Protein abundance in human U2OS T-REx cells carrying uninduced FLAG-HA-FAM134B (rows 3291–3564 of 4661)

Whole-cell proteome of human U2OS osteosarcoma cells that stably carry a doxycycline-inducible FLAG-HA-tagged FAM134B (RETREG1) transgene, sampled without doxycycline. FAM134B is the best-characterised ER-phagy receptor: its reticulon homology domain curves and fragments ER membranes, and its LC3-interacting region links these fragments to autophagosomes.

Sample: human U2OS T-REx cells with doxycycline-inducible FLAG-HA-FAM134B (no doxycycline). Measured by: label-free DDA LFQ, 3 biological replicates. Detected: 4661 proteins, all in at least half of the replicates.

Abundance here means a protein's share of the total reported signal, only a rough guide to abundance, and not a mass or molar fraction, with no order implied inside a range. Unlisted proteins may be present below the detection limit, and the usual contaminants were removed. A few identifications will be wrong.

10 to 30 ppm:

| Gene name | Name |
| --- | --- |
| ALAD | Delta-aminolevulinic acid dehydratase |
| APBB1 | Amyloid beta precursor protein binding family B member 1 |
| ARRB1 | Beta-arrestin-1 |
| CANT1 | Soluble calcium-activated nucleotidase 1 |
| CCNF | Cyclin-F |
| CETN2 | Centrin-2 |
| CNOT9 | CCR4-NOT transcription complex subunit 9 |
| COA6 | Cytochrome c oxidase assembly factor 6 homolog |
| COMMD10 | COMM domain-containing protein 10 |
| CYFIP2 | Cytoplasmic FMR1-interacting protein 2 |
| DAG1 | Dystroglycan 1 |
| DAP | Death-associated protein 1 |
| DMD | Dystrophin |
| DNPH1 | 5-hydroxymethyl-dUMP N-hydrolase |
| EHD2 | EH domain-containing protein 2 |
| FAM107B | Protein FAM107B |
| FGF1 | Fibroblast growth factor 1 |
| FIP1L1 | Pre-mRNA 3'-end-processing factor FIP1 |
| GABARAPL1 | Gamma-aminobutyric acid receptor-associated protein-like 1 |
| GGCX | Vitamin K-dependent gamma-carboxylase |
| GMNN | Geminin |
| GSTM4/GSTM1 | Glutathione S-transferase Mu 4 |
| HLA-C | HLA class I histocompatibility antigen, C alpha chain |
| HTT | Huntingtin |
| IAH1 | Isoamyl acetate-hydrolyzing esterase 1 homolog |
| IFI16 | Gamma-interferon-inducible protein 16 |
| IRAK1 | Interleukin-1 receptor-associated kinase 1 |
| KATNB1 | Katanin p80 WD40 repeat-containing subunit B1 |
| LRSAM1 | E3 ubiquitin-protein ligase LRSAM1 |
| MAGT1 | Dolichyl-diphosphooligosaccharide--protein glycosyltransferase subunit MAGT1 |
| MAN2A1 | Alpha-mannosidase 2 |
| MAPRE2 | Microtubule-associated protein RP/EB family member 2 |
| MAX | Protein max |
| MKLN1 | Muskelin |
| MPRIP | Myosin phosphatase Rho-interacting protein |
| MRPS12 | Small ribosomal subunit protein uS12m |
| MYO18A | Unconventional myosin-XVIIIa |
| NXN | Nucleoredoxin |
| OGDHL | 2-oxoglutarate dehydrogenase-like, mitochondrial |
| PCM1 | Pericentriolar material 1 protein |
| PEX16 | Peroxisomal membrane protein PEX16 |
| PPP4R3B | Serine/threonine-protein phosphatase 4 regulatory subunit 3B |
| PROCR | Endothelial protein C receptor |
| PTPMT1 | Phosphatidylglycerophosphatase and protein-tyrosine phosphatase 1 |
| RAB23 | Ras-related protein Rab-23 |
| RELL1 | RELT-like protein 1 |
| RNF214 | RING finger protein 214 |
| RRAGA/RRAGB | Ras-related GTP-binding protein A |
| SDHAF2 | Succinate dehydrogenase assembly factor 2, mitochondrial |
| SKIC2 | Superkiller complex protein 2 |
| SKP2 | S-phase kinase-associated protein 2 |
| SLC4A7 | Sodium bicarbonate cotransporter 3 |
| SMAD4 | Mothers against decapentaplegic homolog 4 |
| SSNA1 | Microtubule nucleation factor SSNA1 |
| TGFB2 | Transforming growth factor beta-2 proprotein |
| TMED5 | Transmembrane emp24 domain-containing protein 5 |
| TXNL4A | Thioredoxin-like protein 4A |
| UBE2H | Ubiquitin-conjugating enzyme E2 H |
| WDR45 | WD repeat domain phosphoinositide-interacting protein 4 |

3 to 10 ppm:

| Gene | Description |
| --- | --- |
| ABCB10 | ATP-binding cassette sub-family B member 10, mitochondrial |
| ACP2 | Lysosomal acid phosphatase |
| AGK | Acylglycerol kinase, mitochondrial |
| AKAP9 | A-kinase anchor protein 9 |
| ALG3 | Dol-P-Man:Man(5)GlcNAc(2)-PP-Dol alpha-1,3-mannosyltransferase |
| ANKLE2 | Ankyrin repeat and LEM domain-containing protein 2 |
| ANO10 | Anoctamin-10 |
| ANO6 | Anoctamin-6 |
| APOO | MICOS complex subunit MIC26 |
| ARF5 | ADP-ribosylation factor 5 |
| ARFGEF1 | Brefeldin A-inhibited guanine nucleotide-exchange protein 1 |
| ARFIP1 | Arfaptin-1 |
| ARHGEF10 | Rho guanine nucleotide exchange factor 10 |
| ARID1B | AT-rich interactive domain-containing protein 1B |
| ARL6IP5 | PRA1 family protein 3 |
| ASS1 | Argininosuccinate synthase |
| B4GALT1 | Beta-1,4-galactosyltransferase 1 |
| BAG5 | BAG family molecular chaperone regulator 5 |
| BCAT2 | Branched-chain-amino-acid aminotransferase, mitochondrial |
| BCKDK | Branched-chain alpha-ketoacid dehydrogenase kinase |
| BDH1 | D-beta-hydroxybutyrate dehydrogenase, mitochondrial |
| BIN3 | Bridging integrator 3 |
| CBX1 | Chromobox protein homolog 1 |
| CCDC134 | Coiled-coil domain-containing protein 134 |
| CDC16 | Cell division cycle protein 16 homolog |
| CDC23 | Cell division cycle protein 23 homolog |
| CDK2AP1/CDK2AP2 | Cyclin-dependent kinase 2-associated protein 1 |
| CDKN2AIPNL | CDKN2AIP N-terminal-like protein |
| CERS6 | Ceramide synthase 6 |
| CHID1 | Chitinase domain-containing protein 1 |
| CHMP1B | Charged multivesicular body protein 1b |
| CHMP2A | Charged multivesicular body protein 2a |
| CHUK | Inhibitor of nuclear factor kappa-B kinase subunit alpha |
| COA3 | Cytochrome c oxidase assembly factor 3 homolog, mitochondrial |
| COMMD5 | COMM domain-containing protein 5 |
| COX6B1 | Cytochrome c oxidase subunit 6B1 |
| CTNNAL1 | Alpha-catulin |
| DAXX | Death domain-associated protein 6 |
| DCAF13 | DDB1- and CUL4-associated factor 13 |
| DDX56 | Probable ATP-dependent RNA helicase DDX56 |
| DGKA | Diacylglycerol kinase alpha |
| DLGAP4 | Disks large-associated protein 4 |
| DNAJB6 | DnaJ homolog subfamily B member 6 |
| DNAJC21 | DnaJ homolog subfamily C member 21 |
| DOHH | Deoxyhypusine hydroxylase |
| DOK1 | Docking protein 1 |
| DPP7 | Dipeptidyl peptidase 2 |
| DSP | Desmoplakin |
| DTL | Denticleless protein homolog |
| EED | Polycomb protein EED |
| EEFSEC | Selenocysteine-specific elongation factor |
| EHBP1 | EH domain-binding protein 1 |
| EIF2AK4 | eIF-2-alpha kinase GCN2 |
| EMC3 | ER membrane protein complex subunit 3 |
| EP300 | Histone acetyltransferase p300 |
| EPB41 | Protein 4.1 |
| EXOC2 | Exocyst complex component 2 |
| EXT2 | Exostosin-2 |
| FAM111B | Serine protease FAM111B |
| FHL3 | Four and a half LIM domains protein 3 |
| GIPC2 | PDZ domain-containing protein GIPC2 |
| GLB1 | Beta-galactosidase |
| GSTCD | Glutathione S-transferase C-terminal domain-containing protein |
| GTF3C2 | General transcription factor 3C polypeptide 2 |
| GUSB | Beta-glucuronidase |
| HDDC2 | 5'-deoxynucleotidase HDDC2 |
| HOMER3 | Homer protein homolog 3 |
| HUS1 | Checkpoint protein HUS1 |
| ID1 | DNA-binding protein inhibitor ID-1 |
| IFI35 | Interferon-induced 35 kDa protein |
| IGF2BP3 | Insulin-like growth factor 2 mRNA-binding protein 3 |
| IKBKB | Inhibitor of nuclear factor kappa-B kinase subunit beta |
| ISCA2 | Iron-sulfur cluster assembly 2 homolog, mitochondrial |
| KDSR | 3-ketodihydrosphingosine reductase |
| KEAP1 | Kelch-like ECH-associated protein 1 |
| KLHDC4 | Kelch domain-containing protein 4 |
| LAGE3 | EKC/KEOPS complex subunit LAGE3 |
| LAMB3 | Laminin subunit beta-3 |
| LAMTOR2 | Ragulator complex protein LAMTOR2 |
| LGMN | Legumain |
| LIMCH1 | LIM and calponin homology domains-containing protein 1 |
| LIMD1 | LIM domain-containing protein 1 |
| LIMD2 | LIM domain-containing protein 2 |
| LRWD1 | Leucine-rich repeat and WD repeat-containing protein 1 |
| LUZP1 | Leucine zipper protein 1 |
| MAP3K2 | Mitogen-activated protein kinase kinase kinase 2 |
| MAP3K4 | Mitogen-activated protein kinase kinase kinase 4 |
| MAP3K7 | Mitogen-activated protein kinase kinase kinase 7 |
| MAP4K2 | Mitogen-activated protein kinase kinase kinase kinase 2 |
| MB21D2 | Nucleotidyltransferase MB21D2 |
| MED17 | Mediator of RNA polymerase II transcription subunit 17 |
| MED22 | Mediator of RNA polymerase II transcription subunit 22 |
| MGLL | Monoglyceride lipase |
| MIA2 | Melanoma inhibitory activity protein 2 |
| MIOS | GATOR2 complex protein MIOS |
| MLST8 | Target of rapamycin complex subunit LST8 |
| MOCS3 | Adenylyltransferase and sulfurtransferase MOCS3 |
| MRPL32 | Large ribosomal subunit protein bL32m |
| MRPL51 | Large ribosomal subunit protein mL51 |
| MRPS11 | Small ribosomal subunit protein uS11m |
| MTMR12 | Myotubularin-related protein 12 |
| NAA35 | N-alpha-acetyltransferase 35, NatC auxiliary subunit |
| NAGA | Alpha-N-acetylgalactosaminidase |
| NANP | N-acylneuraminate-9-phosphatase |
| NAT10 | RNA cytidine acetyltransferase |
| NCDN | Neurochondrin |
| NDUFA10 | NADH dehydrogenase [ubiquinone] 1 alpha subcomplex subunit 10, mitochondrial |
| NDUFAF4 | NADH dehydrogenase [ubiquinone] 1 alpha subcomplex assembly factor 4 |
| NDUFB9 | NADH dehydrogenase [ubiquinone] 1 beta subcomplex subunit 9 |
| NHEJ1 | Non-homologous end-joining factor 1 |
| NIFK | MKI67 FHA domain-interacting nucleolar phosphoprotein |
| NISCH | Nischarin |
| NME6 | Nucleoside diphosphate kinase 6 |
| NMT2 | Glycylpeptide N-tetradecanoyltransferase 2 |
| NOP10 | H/ACA ribonucleoprotein complex subunit 3 |
| NUDT16 | U8 snoRNA-decapping enzyme |
| NUP153 | Nuclear pore complex protein Nup153 |
| OARD1 | ADP-ribose glycohydrolase OARD1 |
| OPTN | Optineurin |
| OTUD4 | OTU domain-containing protein 4 |
| OXA1L | Mitochondrial inner membrane protein OXA1L |
| P3H4 | Endoplasmic reticulum protein SC65 |
| PARP14 | Protein mono-ADP-ribosyltransferase PARP14 |
| PDCL | Phosducin-like protein |
| PDPK1/PDPK2P | 3-phosphoinositide-dependent protein kinase 1 |
| PNMA2 | Paraneoplastic antigen Ma2 |
| POLDIP3 | Polymerase delta-interacting protein 3 |
| POLR1A | DNA-directed RNA polymerase I subunit RPA1 |
| POLR1D | DNA-directed RNA polymerases I and III subunit RPAC2 |
| POLRMT | DNA-directed RNA polymerase, mitochondrial |
| PPP1R10 | Serine/threonine-protein phosphatase 1 regulatory subunit 10 |
| PRCC | Proline-rich protein PRCC |
| PRKCI | Protein kinase C iota type |
| PRR11 | Proline-rich protein 11 |
| PRXL2B | Prostamide/prostaglandin F synthase |
| PSMB9 | Proteasome subunit beta type-9 |
| PSMG4 | Proteasome assembly chaperone 4 |
| PTOV1 | Prostate tumor-overexpressed gene 1 protein |
| PUDP | Pseudouridine-5'-phosphatase |
| QSER1 | Glutamine and serine-rich protein 1 |
| RAB22A | Ras-related protein Rab-22A |
| RABEPK | Rab9 effector protein with kelch motifs |
| RABGGTA | Geranylgeranyl transferase type-2 subunit alpha |
| RAC2 | Ras-related C3 botulinum toxin substrate 2 |
| RAF1 | RAF proto-oncogene serine/threonine-protein kinase |
| RANBP6 | Ran-binding protein 6 |
| RBFOX2 | RNA binding protein fox-1 homolog 2 |
| RCOR1 | REST corepressor 1 |
| RGPD3/RGPD1/RGPD2 | RanBP2-like and GRIP domain-containing protein 3 |
| RILPL1 | RILP-like protein 1 |
| RIMKLB | Beta-citrylglutamate synthase B |
| RING1 | E3 ubiquitin-protein ligase RING1 |
| RIOX2 | Ribosomal oxygenase 2 |
| RTN4IP1 | NAD(P)H oxidoreductase RTN4IP1, mitochondrial |
| SCLY | Selenocysteine lyase |
| SCO2 | Protein SCO2 homolog, mitochondrial |
| SCYL2 | SCY1-like protein 2 |
| SDHD | Succinate dehydrogenase [ubiquinone] cytochrome b small subunit, mitochondrial |
| SEC62 | Translocation protein SEC62 |
| SELENOF | Selenoprotein F |
| SHOC2 | Leucine-rich repeat protein SHOC-2 |
| SLC7A1 | High affinity cationic amino acid transporter 1 |
| SLFN5 | Schlafen family member 5 |
| SMG5 | Nonsense-mediated mRNA decay factor SMG5 |
| SNF8 | Vacuolar-sorting protein SNF8 |
| SNTB2 | Beta-2-syntrophin |
| SNUPN | Snurportin-1 |
| SRC | Proto-oncogene tyrosine-protein kinase Src |
| SREK1 | Splicing regulatory glutamine/lysine-rich protein 1 |
| SSU72 | RNA polymerase II subunit A C-terminal domain phosphatase SSU72 |
| STAU2 | Double-stranded RNA-binding protein Staufen homolog 2 |
| STK10 | Serine/threonine-protein kinase 10 |
| STK39 | STE20/SPS1-related proline-alanine-rich protein kinase |
| STRIP1 | Striatin-interacting protein 1 |
| STX12 | Syntaxin-12 |
| TCF12 | Transcription factor 12 |
| TCHH | Trichohyalin |
| TEPSIN | AP-4 complex accessory subunit Tepsin |
| THADA | tRNA (32-2'-O)-methyltransferase regulator THADA |
| THG1L | Probable tRNA(His) guanylyltransferase |
| TLE3 | Transducin-like enhancer protein 3 |
| TMA16 | Translation machinery-associated protein 16 |
| TOLLIP | Toll-interacting protein |
| TP53BP1 | TP53-binding protein 1 |
| TP53I11 | Tumor protein p53-inducible protein 11 |
| TPMT | Thiopurine S-methyltransferase |
| TRABD | TraB domain-containing protein |
| TRAPPC13 | Trafficking protein particle complex subunit 13 |
| TRAPPC2L | Trafficking protein particle complex subunit 2-like protein |
| TRAPPC8 | Trafficking protein particle complex subunit 8 |
| TRIM26 | Tripartite motif-containing protein 26 |
| TRMT61B | tRNA (adenine(58)-N(1))-methyltransferase, mitochondrial |
| TSSC4 | U5 small nuclear ribonucleoprotein TSSC4 |
| TTC38 | Tetratricopeptide repeat protein 38 |
| TUBA4A | Tubulin alpha-4A chain |
| TUBB4A | Tubulin beta-4A chain |
| TXLNG | Gamma-taxilin |
| UBE2D1/UBE2D4 | Ubiquitin-conjugating enzyme E2 D1 |
| UBR1 | E3 ubiquitin-protein ligase UBR1 |
| UBXN4 | UBX domain-containing protein 4 |
| UEVLD | Ubiquitin-conjugating enzyme E2 variant 3 |
| VAMP7 | Vesicle-associated membrane protein 7 |
| VPS37B | Vacuolar protein sorting-associated protein 37B |
| WASHC3 | WASH complex subunit 3 |
| WDR11 | WD repeat-containing protein 11 |
| WDR44 | WD repeat-containing protein 44 |
| WDR59 | GATOR2 complex protein WDR59 |
| XAGE1A | X antigen family member 1 |
| YJU2 | Splicing factor YJU2 |
| YTHDC2 | 3'-5' RNA helicase YTHDC2 |
| ZC3HC1 | Zinc finger C3HC-type protein 1 |
| ZFP82 | Zinc finger protein 82 homolog |
| ZMIZ1 | Zinc finger MIZ domain-containing protein 1 |
| ZNF438 | Zinc finger protein 438 |
| ZNF622 | Cytoplasmic 60S subunit biogenesis factor ZNF622 |